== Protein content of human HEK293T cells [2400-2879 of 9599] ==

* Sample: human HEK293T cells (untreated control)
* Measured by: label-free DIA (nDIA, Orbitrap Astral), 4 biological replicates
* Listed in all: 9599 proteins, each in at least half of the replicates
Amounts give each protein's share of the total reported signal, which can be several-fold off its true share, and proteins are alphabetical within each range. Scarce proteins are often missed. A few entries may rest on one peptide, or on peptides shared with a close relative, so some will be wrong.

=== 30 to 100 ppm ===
gene,protein
ABCC3,ATP-binding cassette sub-family C member 3
ABI1,Abl interactor 1
ABI2,Abl interactor 2
ACAA1,"3-ketoacyl-CoA thiolase, peroxisomal"
ACADSB,"Short/branched chain specific acyl-CoA dehydrogenase, mitochondrial"
ACSL4,Long-chain-fatty-acid--CoA ligase 4
ACTR10,Actin-related protein 10
ADD3,Gamma-adducin
ADO,2-aminoethanethiol dioxygenase
AFG2A,ATPase family gene 2 protein homolog A
AGFG1,Arf-GAP domain and FG repeat-containing protein 1
AGPAT3,1-acyl-sn-glycerol-3-phosphate acyltransferase gamma
AGTRAP,Type-1 angiotensin II receptor-associated protein
ALDH1L2,Mitochondrial 10-formyltetrahydrofolate dehydrogenase
ALDH6A1,"Methylmalonate-semialdehyde/malonate-semialdehyde dehydrogenase [acylating], mitochondrial"
ALG5,Dolichyl-phosphate beta-glucosyltransferase
AP2A2,AP-2 complex subunit alpha-2
AP3B2,AP-3 complex subunit beta-2
APPL1,DCC-interacting protein 13-alpha
ARFIP2,Arfaptin-2
ARGLU1,Arginine and glutamate-rich protein 1
ARHGEF17,Rho guanine nucleotide exchange factor 17
ARMC1,Armadillo repeat-containing protein 1
ARMC6,Armadillo repeat-containing protein 6
ARPP19,cAMP-regulated phosphoprotein 19
ASDURF,ASNSD1 upstream open reading frame protein
ASPH,Aspartyl/asparaginyl beta-hydroxylase
ASS1,Argininosuccinate synthase
ATF1,Cyclic AMP-dependent transcription factor ATF-1
ATG4B,Cysteine protease ATG4B
ATP13A1,Endoplasmic reticulum transmembrane helix translocase
ATP1B1,Sodium/potassium-transporting ATPase subunit beta-1
ATP5IF1,"ATPase inhibitor, mitochondrial"
ATP6V1B1,"V-type proton ATPase subunit B, kidney isoform"
ATP6V1H,V-type proton ATPase subunit H
ATXN7L3B,Ataxin-7-like protein 3B
BAZ1A,Bromodomain adjacent to zinc finger domain protein 1A
BCS1L,Mitochondrial chaperone BCS1
BICD2,Protein bicaudal D homolog 2
BOLA1,BolA-like protein 1
BRCC3,Lys-63-specific deubiquitinase BRCC36
BUD23,18S rRNA (guanine-N(7))-methyltransferase
C12orf57,Protein C10
C1orf52,UPF0690 protein C1orf52
CAMK2G,Calcium/calmodulin-dependent protein kinase type II subunit gamma
CAP2,Adenylyl cyclase-associated protein 2
CASD1,N-acetylneuraminate (7)9-O-acetyltransferase
CASP6,Caspase-6
CAVIN1,Caveolae-associated protein 1
CBX1,Chromobox protein homolog 1
CCNK,Cyclin-K
CD63,CD63 antigen
CD81,CD81 antigen
CD99,CD99 antigen
CDC34,Ubiquitin-conjugating enzyme E2 R1
CDK4,Cyclin-dependent kinase 4
CDK5,Cyclin-dependent kinase 5
CDK7,Cyclin-dependent kinase 7
CDK9,Cyclin-dependent kinase 9
CENPB,Major centromere autoantigen B
CEPT1,Choline/ethanolaminephosphotransferase 1
CFDP1,Craniofacial development protein 1
CHCHD10,"Coiled-coil-helix-coiled-coil-helix domain-containing protein 10, mitochondrial"
CHD1,Chromodomain-helicase-DNA-binding protein 1
CHMP5,Charged multivesicular body protein 5
CHP1,Calcineurin B homologous protein 1
CHUK,Inhibitor of nuclear factor kappa-B kinase subunit alpha
CIP2A,Protein CIP2A
CISD1,CDGSH iron-sulfur domain-containing protein 1
CLPTM1,Putative lipid scramblase CLPTM1
CLPTM1L,Lipid scramblase CLPTM1L
CMAS,N-acylneuraminate cytidylyltransferase
CMSS1,Protein CMSS1
CNOT10,CCR4-NOT transcription complex subunit 10
CNOT2,CCR4-NOT transcription complex subunit 2
CNOT3,CCR4-NOT transcription complex subunit 3
COA3,"Cytochrome c oxidase assembly factor 3 homolog, mitochondrial"
COIL,Coilin
COMMD10,COMM domain-containing protein 10
COMMD2,COMM domain-containing protein 2
COMT,Catechol O-methyltransferase
COQ8A,"Atypical kinase COQ8A, mitochondrial"
CORO1A,Coronin-1A
COX15,Heme A synthase COX15
CPS1,"Carbamoyl-phosphate synthase [ammonia], mitochondrial"
CPSF2,Cleavage and polyadenylation specificity factor subunit 2
CPVL,Probable serine carboxypeptidase CPVL
CRABP2,Cellular retinoic acid-binding protein 2
CREB1,Cyclic AMP-responsive element-binding protein 1
CTR9,RNA polymerase-associated protein CTR9 homolog
CUL5,Cullin-5
CUTC,Copper homeostasis protein cutC homolog
CYB5R1,NADH-cytochrome b5 reductase 1
DAG1,Dystroglycan 1
DBR1,Lariat debranching enzyme
DCTD,Deoxycytidylate deaminase
DDAH2,Putative hydrolase DDAH2
DDB2,DNA damage-binding protein 2
DDX41,Probable ATP-dependent RNA helicase DDX41
DDX52,Probable ATP-dependent RNA helicase DDX52
DENR,Density-regulated protein
DERPC,Decreased expression in renal and prostate cancer protein
DHFR2,"Dihydrofolate reductase 2, mitochondrial"
DHRS2,"Dehydrogenase/reductase SDR family member 2, mitochondrial"
DHX29,ATP-dependent RNA helicase DHX29
DIDO1,Death-inducer obliterator 1
DNAJC19,Mitochondrial import inner membrane translocase subunit TIM14
DNAJC2,DnaJ homolog subfamily C member 2
DOHH,Deoxyhypusine hydroxylase
DPP9,Dipeptidyl peptidase 9
EARS2,"Nondiscriminating glutamyl-tRNA synthetase EARS2, mitochondrial"
EED,Polycomb protein EED
EEFSEC,Selenocysteine-specific elongation factor
EIF1AX,"Eukaryotic translation initiation factor 1A, X-chromosomal"
EIF2B5,Translation initiation factor eIF2B subunit epsilon
EMC2,ER membrane protein complex subunit 2
EMC4,ER membrane protein complex subunit 4
EMC7,Endoplasmic reticulum membrane protein complex subunit 7
EMC8,ER membrane protein complex subunit 8
EPB41,Protein 4.1
EPB41L3,Band 4.1-like protein 3
EPHA2,Ephrin type-A receptor 2
EPS15,Epidermal growth factor receptor substrate 15
ERCC6L,DNA excision repair protein ERCC-6-like
ERG28,Ergosterol biosynthetic protein 28 homolog
ERGIC1,Endoplasmic reticulum-Golgi intermediate compartment protein 1
ERLIN1,Erlin-1
ETHE1,"Persulfide dioxygenase ETHE1, mitochondrial"
EXOC2,Exocyst complex component 2
EXOC3,Exocyst complex component 3
EXOSC5,Exosome complex component RRP46
FADD,FAS-associated death domain protein
FAF1,FAS-associated factor 1
FHOD1,FH1/FH2 domain-containing protein 1
FKBP5,Peptidyl-prolyl cis-trans isomerase FKBP5
FLOT1,Flotillin-1
FMC1,Protein FMC1 homolog
FNTA,Protein farnesyltransferase/geranylgeranyltransferase type-1 subunit alpha
FOXK1,Forkhead box protein K1
FOXRED1,FAD-dependent oxidoreductase domain-containing protein 1
FRG1,Protein FRG1
FTH1,Ferritin heavy chain
FUNDC2,FUN14 domain-containing protein 2
GBA1,Lysosomal acid glucosylceramidase
GCC1,GRIP and coiled-coil domain-containing protein 1
GCDH,"Glutaryl-CoA dehydrogenase, mitochondrial"
GEMIN4,Gem-associated protein 4
GGA1,ADP-ribosylation factor-binding protein GGA1
GGA2,ADP-ribosylation factor-binding protein GGA2
GINS3,DNA replication complex GINS protein PSF3
GLA,Alpha-galactosidase A
GM2A,Ganglioside GM2 activator
GMDS,"GDP-mannose 4,6 dehydratase"
GMFB,Glia maturation factor beta
GMPPA,Mannose-1-phosphate guanylyltransferase regulatory subunit alpha
GNB1,Guanine nucleotide-binding protein G(I)/G(S)/G(T) subunit beta-1
GNE,Bifunctional UDP-N-acetylglucosamine 2-epimerase/N-acetylmannosamine kinase
GNG12,Guanine nucleotide-binding protein G(I)/G(S)/G(O) subunit gamma-12
GNG5,Guanine nucleotide-binding protein G(I)/G(S)/G(O) subunit gamma-5
GOLGA2,Golgin subfamily A member 2
GPATCH4,G patch domain-containing protein 4
GPHN,Gephyrin
GSTZ1,Maleylacetoacetate isomerase
GTF3C3,General transcription factor 3C polypeptide 3
GTPBP10,GTP-binding protein 10
GYG1,Glycogenin-1
HACD2,Very-long-chain (3R)-3-hydroxyacyl-CoA dehydratase 2
HAUS4,HAUS augmin-like complex subunit 4
HECTD1,E3 ubiquitin-protein ligase HECTD1
HECTD4,Probable E3 ubiquitin-protein ligase HECTD4
HLA-B,"HLA class I histocompatibility antigen, B alpha chain"
HLTF,Helicase-like transcription factor
HPCAL1,Hippocalcin-like protein 1
HPF1,Histone PARylation factor 1
HSBP1,Heat shock factor-binding protein 1
HTATSF1,17S U2 SnRNP complex component HTATSF1
HTRA2,"Serine protease HTRA2, mitochondrial"
IBA57,"Iron-sulfur cluster assembly factor IBA57, mitochondrial"
IER3IP1,Immediate early response 3-interacting protein 1
ILK,Scaffold protein ILK
ILVBL,2-hydroxyacyl-CoA lyase 2
INTS11,Integrator complex subunit 11
INTS3,Integrator complex subunit 3
IQGAP2,Ras GTPase-activating-like protein IQGAP2
IRF2BP2,Interferon regulatory factor 2-binding protein 2
ISOC2,Isochorismatase domain-containing protein 2
IST1,IST1 homolog
ITGA2,Integrin alpha-2
ITGA5,Integrin alpha-5
IWS1,Protein IWS1 homolog
JAM3,Junctional adhesion molecule C
KDELR1,ER lumen protein-retaining receptor 1
KDM1A,Lysine-specific histone demethylase 1A
KDM2A,Lysine-specific demethylase 2A
KIFC1,Kinesin-like protein KIFC1
KNOP1,Lysine-rich nucleolar protein 1
KNTC1,Kinetochore-associated protein 1
L2HGDH,"L-2-hydroxyglutarate dehydrogenase, mitochondrial"
LAMB1,Laminin subunit beta-1
LAMTOR4,Ragulator complex protein LAMTOR4
LANCL2,LanC-like protein 2
LARP4B,La-related protein 4B
LARP7,La-related protein 7
LCMT1,Leucine carboxyl methyltransferase 1
LIG3,DNA ligase 3
LRBA,Lipopolysaccharide-responsive and beige-like anchor protein
LRRFIP2,Leucine-rich repeat flightless-interacting protein 2
LRWD1,Leucine-rich repeat and WD repeat-containing protein 1
LSG1,Large subunit GTPase 1 homolog
LSM7,U6 snRNA-associated Sm-like protein LSm7
LSS,Lanosterol synthase
LYRM7,Complex III assembly factor LYRM7
LZTFL1,Leucine zipper transcription factor-like protein 1
M6PR,Cation-dependent mannose-6-phosphate receptor
MAIP1,"m-AAA protease-interacting protein 1, mitochondrial"
MAP1S,Microtubule-associated protein 1S
MAP7D1,MAP7 domain-containing protein 1
MAVS,Mitochondrial antiviral-signaling protein
MBNL1,Muscleblind-like protein 1
MCAM,Cell surface glycoprotein MUC18
MCOLN3,Mucolipin-3
MDC1,Mediator of DNA damage checkpoint protein 1
MED15,Mediator of RNA polymerase II transcription subunit 15
MED23,Mediator of RNA polymerase II transcription subunit 23
MEMO1,Protein MEMO1
MEN1,Menin
MEPCE,7SK snRNA methylphosphate capping enzyme
METTL13,eEF1A lysine and N-terminal methyltransferase
MFF,Mitochondrial fission factor
MGAT2,"Alpha-1,6-mannosyl-glycoprotein 2-beta-N-acetylglucosaminyltransferase"
MGST2,Microsomal glutathione S-transferase 2
MIA3,Transport and Golgi organization protein 1 homolog
MIEN1,Migration and invasion enhancer 1
MKKS,Alternative protein MKKS
MMUT,"Methylmalonyl-CoA mutase, mitochondrial"
MRM3,"rRNA methyltransferase 3, mitochondrial"
MRPL21,Large ribosomal subunit protein bL21m
MRPL23,Large ribosomal subunit protein uL23m
MRPL27,Large ribosomal subunit protein bL27m
MRPL28,Large ribosomal subunit protein bL28m
MRPL4,Large ribosomal subunit protein uL4m
MRPL44,Large ribosomal subunit protein mL44
MRPL47,Large ribosomal subunit protein uL29m
MRPL53,Large ribosomal subunit protein mL53
MRPS12,Small ribosomal subunit protein uS12m
MRPS14,Small ribosomal subunit protein uS14m
MT-ND3,NADH-ubiquinone oxidoreductase chain 3
MTA3,Metastasis-associated protein MTA3
MTFP1,Mitochondrial fission process protein 1
MTHFS,5-formyltetrahydrofolate cyclo-ligase
MTOR,Serine/threonine-protein kinase mTOR
MTPAP,"Poly(A) RNA polymerase, mitochondrial"
MYEF2,Myelin expression factor 2
NAA20,N-alpha-acetyltransferase 20
NAA40,N-alpha-acetyltransferase 40
NACC1,Nucleus accumbens-associated protein 1
NDUFA11,NADH dehydrogenase [ubiquinone] 1 alpha subcomplex subunit 11
NDUFAF2,NADH dehydrogenase [ubiquinone] 1 alpha subcomplex assembly factor 2
NDUFB9,NADH dehydrogenase [ubiquinone] 1 beta subcomplex subunit 9
NFYC,Nuclear transcription factor Y subunit gamma
NIPSNAP1,Protein NipSnap homolog 1
NIPSNAP3A,Protein NipSnap homolog 3A
NOC4L,Nucleolar complex protein 4 homolog
NOL9,Polynucleotide 5'-hydroxyl-kinase NOL9
NOP10,H/ACA ribonucleoprotein complex subunit 3
NQO2,Ribosyldihydronicotinamide dehydrogenase [quinone]
NRM,Nurim
NSUN5,28S rRNA (cytosine-C(5))-methyltransferase
NT5C2,Cytosolic purine 5'-nucleotidase
NUBP2,Cytosolic Fe-S cluster assembly factor NUBP2
NUCB1,Nucleobindin-1
NUCB2,Nucleobindin-2
NUDT16,U8 snoRNA-decapping enzyme
NUDT3,Diphosphoinositol polyphosphate phosphohydrolase 1
NUDT9,"ADP-ribose pyrophosphatase, mitochondrial"
NUFIP2,FMR1-interacting protein NUFIP2
NUP188,Nucleoporin NUP188
NUP37,Nucleoporin Nup37
NUP42,Nucleoporin NUP42
NUP54,Nucleoporin p54
NVL,Nuclear valosin-containing protein-like
OCRL,Inositol polyphosphate 5-phosphatase OCRL
OPA1,"Dynamin-like GTPase OPA1, mitochondrial"
ORC4,Origin recognition complex subunit 4
P3H1,Prolyl 3-hydroxylase 1
PACSIN3,Protein kinase C and casein kinase substrate in neurons protein 3
PALS2,Protein PALS2
PAM16,Mitochondrial import inner membrane translocase subunit TIM16
PARD3,Partitioning defective 3 homolog
PARG,Poly(ADP-ribose) glycohydrolase
PARVA,Alpha-parvin
PBK,Lymphokine-activated killer T-cell-originated protein kinase
PCID2,PCI domain-containing protein 2
PCK2,"Phosphoenolpyruvate carboxykinase [GTP], mitochondrial"
PCM1,Pericentriolar material 1 protein
PDCL,Phosducin-like protein
PDS5B,Sister chromatid cohesion protein PDS5 homolog B
PDXDC1,Pyridoxal-dependent decarboxylase domain-containing protein 1
PEA15,Astrocytic phosphoprotein PEA-15
PELO,Protein pelota homolog
PEX19,Peroxisomal biogenesis factor 19
PGGT1B,Geranylgeranyl transferase type-1 subunit beta
PGM2,Phosphopentomutase
PHF8,Histone lysine demethylase PHF8
PHPT1,14 kDa phosphohistidine phosphatase
PIGT,GPI-anchor transamidase component PIGT
PIR,Pirin
PLCB3,"1-phosphatidylinositol 4,5-bisphosphate phosphodiesterase beta-3"
PLPBP,Pyridoxal phosphate homeostasis protein
PLRG1,Pleiotropic regulator 1
POGLUT3,Protein O-glucosyltransferase 3
POGZ,Pogo transposable element with ZNF domain
POLA2,DNA polymerase alpha subunit B
POLR2A,DNA-directed RNA polymerase II subunit RPB1
POLR3C,DNA-directed RNA polymerase III subunit RPC3
POP4,Ribonuclease P protein subunit p29
PPAN,Suppressor of SWI4 1 homolog
PPCS,Phosphopantothenate--cysteine ligase
PPIF,"Peptidyl-prolyl cis-trans isomerase F, mitochondrial"
PPP4R3A,Serine/threonine-protein phosphatase 4 regulatory subunit 3A
PRAF2,PRA1 family protein 2
PRKACA,cAMP-dependent protein kinase catalytic subunit alpha
PRKAG1,5'-AMP-activated protein kinase subunit gamma-1
PRKRA,Interferon-inducible double-stranded RNA-dependent protein kinase activator A
PRMT3,Protein arginine N-methyltransferase 3
PRP4K,Serine/threonine-protein kinase PRP4 homolog
PRPF38B,Pre-mRNA-splicing factor 38B
PSMG3,Proteasome assembly chaperone 3
PTER,N-acetyltaurine hydrolase
PTP4A2,Protein tyrosine phosphatase type IVA 2
PURA,Transcriptional activator protein Pur-alpha
PWWP4,Putative PWWP domain-containing DNA repair factor 4
QRICH1,Transcriptional regulator QRICH1
RAB13,Ras-related protein Rab-13
RAB32,Ras-related protein Rab-32
RAB8A,Ras-related protein Rab-8A
RAB8B,Ras-related protein Rab-8B
RAB9A,Ras-related protein Rab-9A
RABIF,Guanine nucleotide exchange factor MSS4
RAD21,Double-strand-break repair protein rad21 homolog
RAF1,RAF proto-oncogene serine/threonine-protein kinase
RANBP17,Ran-binding protein 17
RANGRF,Ran guanine nucleotide release factor
RBFOX2,RNA binding protein fox-1 homolog 2
RBM12B,RNA-binding protein 12B
RELA,Transcription factor p65
REXO4,RNA exonuclease 4
RFT1,Man(5)GlcNAc(2)-PP-dolichol translocation protein RFT1
RGS10,Regulator of G-protein signaling 10
RIOX2,Ribosomal oxygenase 2
ROCK1,Rho-associated protein kinase 1
RPE,Ribulose-phosphate 3-epimerase
RPF1,Ribosome production factor 1
RPL36AL,Ribosomal protein eL42-like
RPS19BP1,Active regulator of SIRT1
RRAGB,Ras-related GTP-binding protein B
RUFY1,RUN and FYVE domain-containing protein 1
SAAL1,Protein SAAL1
SCAMP1,Secretory carrier-associated membrane protein 1
SCARB2,Lysosome membrane protein 2
SCYL1,N-terminal kinase-like protein
SCYL2,SCY1-like protein 2
SDC1,Syndecan-1
SDF4,45 kDa calcium-binding protein
SEC16A,Protein transport protein Sec16A
SEH1L,Nucleoporin SEH1
SEPTIN10,Septin-10
SEPTIN8,Septin-8
SF3B5,Splicing factor 3B subunit 5
SGPL1,Sphingosine-1-phosphate lyase 1
SGTB,Small glutamine-rich tetratricopeptide repeat-containing protein beta
SIGMAR1,Sigma non-opioid intracellular receptor 1
SIN3A,Paired amphipathic helix protein Sin3a
SLC25A20,Mitochondrial carnitine/acylcarnitine carrier protein
SLC27A4,Long-chain fatty acid transport protein 4
SLC4A1AP,Kanadaptin
SMS,Spermine synthase
SMYD5,Protein-lysine N-trimethyltransferase SMYD5
SNX12,Sorting nexin-12
SNX17,Sorting nexin-17
SOAT1,Sterol O-acyltransferase 1
SPAG7,Sperm-associated antigen 7
SPC24,Kinetochore protein Spc24
SPIN1,Spindlin-1
SPTLC2,Serine palmitoyltransferase 2
SRPK1,SRSF protein kinase 1
SRPK2,SRSF protein kinase 2
SRPRA,Signal recognition particle receptor subunit alpha
STAG2,Cohesin subunit SA-2
STAM,Signal transducing adapter molecule 1
STAT3,Signal transducer and activator of transcription 3
STEAP3,Metalloreductase STEAP3
STEEP1,STING ER exit protein
STIM1,Stromal interaction molecule 1
STK26,Serine/threonine-protein kinase 26
STK39,STE20/SPS1-related proline-alanine-rich protein kinase
STX12,Syntaxin-12
STX4,Syntaxin-4
SUMF2,Inactive C-alpha-formylglycine-generating enzyme 2
SUPT6H,Transcription elongation factor SPT6
SUPV3L1,"ATP-dependent RNA helicase SUPV3L1, mitochondrial"
SURF6,Surfeit locus protein 6
SWAP70,Switch-associated protein 70
TACC1,Transforming acidic coiled-coil-containing protein 1
TAGLN,Transgelin
TATDN1,Deoxyribonuclease TATDN1
TAX1BP3,Tax1-binding protein 3
TBC1D13,TBC1 domain family member 13
TBC1D9B,TBC1 domain family member 9B
TBCC,Tubulin-specific chaperone C
TBL2,Transducin beta-like protein 2
TCAF1,TRPM8 channel-associated factor 1
TELO2,Telomere length regulation protein TEL2 homolog
TERF2IP,Telomeric repeat-binding factor 2-interacting protein 1
TEX10,Testis-expressed protein 10
TFB2M,"Dimethyladenosine transferase 2, mitochondrial"
TFIP11,Tuftelin-interacting protein 11
TIMELESS,Protein timeless homolog
TIMM23,Mitochondrial import inner membrane translocase subunit Tim23
TIMM8A,Mitochondrial import inner membrane translocase subunit Tim8 A
TJP1,Tight junction protein 1
TMED4,Transmembrane emp24 domain-containing protein 4
TMED5,Transmembrane emp24 domain-containing protein 5
TMEM14C,Transmembrane protein 14C
TMEM167A,Protein kish-A
TMEM205,Transmembrane protein 205
TMEM258,Dolichyl-diphosphooligosaccharide--protein glycosyltransferase subunit TMEM258
TNC,Tenascin
TP53BP1,TP53-binding protein 1
TPX2,Targeting protein for Xklp2
TRIM21,E3 ubiquitin-protein ligase TRIM21
TRIM33,E3 ubiquitin-protein ligase TRIM33
TRIP11,Thyroid receptor-interacting protein 11
TRIP12,E3 ubiquitin-protein ligase TRIP12
TRMT1L,tRNA (guanine(27)-N(2))-dimethyltransferase
TRMT2A,tRNA (uracil-5-)-methyltransferase homolog A
TRMT61A,tRNA (adenine(58)-N(1))-methyltransferase catalytic subunit TRMT61A
TXNDC9,Thioredoxin domain-containing protein 9
UBE2Z,Ubiquitin-conjugating enzyme E2 Z
UBE3C,Ubiquitin-protein ligase E3C
UBR7,Putative E3 ubiquitin-protein ligase UBR7
UNC119B,Protein unc-119 homolog B
UPF2,Regulator of nonsense transcripts 2
UPF3B,Regulator of nonsense transcripts 3B
URB2,Unhealthy ribosome biogenesis protein 2 homolog
USP11,Ubiquitin carboxyl-terminal hydrolase 11
USP15,Ubiquitin carboxyl-terminal hydrolase 15
USP48,Ubiquitin carboxyl-terminal hydrolase 48
USP8,Ubiquitin carboxyl-terminal hydrolase 8
UTP20,Small subunit processome component 20 homolog
UTP25,U3 small nucleolar RNA-associated protein 25 homolog
UTP3,Something about silencing protein 10
UTRN,Utrophin
VAC14,Protein VAC14 homolog
VKORC1L1,Vitamin K epoxide reductase complex subunit 1-like protein 1
VPS11,Vacuolar protein sorting-associated protein 11 homolog
VPS18,Vacuolar protein sorting-associated protein 18 homolog
VPS25,Vacuolar protein-sorting-associated protein 25
VPS26B,Vacuolar protein sorting-associated protein 26B
VPS4A,Vacuolar protein sorting-associated protein 4A
WAC,WW domain-containing adapter protein with coiled-coil
WASL,Actin nucleation-promoting factor WASL
WBP2,WW domain-binding protein 2
WDR11,WD repeat-containing protein 11
WDR26,WD repeat-containing protein 26
WDR33,pre-mRNA 3' end processing protein WDR33
WDR4,tRNA (guanine-N(7)-)-methyltransferase non-catalytic subunit WDR4
WDR74,WD repeat-containing protein 74
WDR75,WD repeat-containing protein 75
WIZ,Protein Wiz
WRNIP1,ATPase WRNIP1
XPO6,Exportin-6
YIF1A,Protein YIF1A
YKT6,Synaptobrevin homolog YKT6
YRDC,Threonylcarbamoyl-AMP synthase
YTHDC2,3'-5' RNA helicase YTHDC2
YY1,Transcriptional repressor protein YY1
ZNF140,Zinc finger protein 140
ZNF598,E3 ubiquitin-protein ligase ZNF598
ZRANB2,Zinc finger Ran-binding domain-containing protein 2